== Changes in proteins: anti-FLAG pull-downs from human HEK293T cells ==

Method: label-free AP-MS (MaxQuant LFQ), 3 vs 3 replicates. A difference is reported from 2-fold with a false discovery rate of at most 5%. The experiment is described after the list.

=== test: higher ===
  Nucleophosmin (NPM1): 4.3x, 3/3 agree
  Large ribosomal subunit protein uL2 (RPL8): 4x, 3/3 agree
  Large ribosomal subunit protein eL6 (RPL6): 3.9x, 3/3 agree
  Small ribosomal subunit protein eS8 (RPS8): 3.6x, 3/3 agree
  Hsp90 co-chaperone Cdc37 (CDC37): 3.3x, 3/3 agree
  Large ribosomal subunit protein uL29 (RPL35): 3.2x, 3/3 agree
  Large ribosomal subunit protein uL3 (RPL3): 3x, 3/3 agree
  Large ribosomal subunit protein eL32 (RPL32): 2.8x, 3/3 agree
  Large ribosomal subunit protein eL13 (RPL13): 2.8x, 3/3 agree
  Large ribosomal subunit protein eL20 (RPL18A): 2.7x, 3/3 agree
  Large ribosomal subunit protein eL34 (RPL34): 2.7x, 3/3 agree
  Large ribosomal subunit protein uL10 (RPLP0): 2.7x, 3/3 agree
  Large ribosomal subunit protein eL36 (RPL36): 2.7x, 3/3 agree
  Large ribosomal subunit protein uL30 (RPL7): 2.6x, 3/3 agree
  Large ribosomal subunit protein uL13 (RPL13A): 2.6x, 3/3 agree
  Large ribosomal subunit protein P2 (RPLP2): 2.5x, 3/3 agree
  Histone H1.4 (H1-4): 2.3x, 3/3 agree
  Large ribosomal subunit protein eL28 (RPL28): 2.3x, 3/3 agree
  Large ribosomal subunit protein eL24 (RPL24): 2.3x, 3/3 agree
  Small ribosomal subunit protein uS4 (RPS9): 2.2x, 3/3 agree
  Small ribosomal subunit protein eS26 (RPS26/RPS26P11): 2.2x, 3/3 agree
  Small ribosomal subunit protein eS4, X isoform (RPS4X): 2.1x, 3/3 agree
  Large ribosomal subunit protein eL29 (RPL29): 2.1x, 3/3 agree

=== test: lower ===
  RuvB-like 1 (RUVBL1): 2.1x, 3/3 agree

What differed: TBB vs DMSO, in 3xFLAG-RPAP3 pull-downs. RPAP3 is a core subunit of the PAQosome (R2TP/prefoldin-like complex), an HSP90 co-chaperone that helps assemble several multiprotein complexes. Casein kinase 2 (CK2) phosphorylates RPAP3 at several serines. HEK293T cells expressing 3xFLAG-RPAP3 were treated with the CK2 inhibitor TBB (4,5,6,7-tetrabromobenzotriazole) or DMSO vehicle for the last 16 hours before harvest. RPAP3 complexes were then purified on anti-FLAG beads and their partners identified by mass spectrometry.

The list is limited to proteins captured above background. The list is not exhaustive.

Proteins that co-purify more strongly after CK2 inhibition are mostly ribosomal proteins, especially of the large subunit, along with the nucleolar chaperone nucleophosmin and the HSP90 co-chaperone CDC37. This fits a model in which less-phosphorylated RPAP3 binds pre-ribosomal material. The PAQosome ATPase RUVBL1 is recovered less.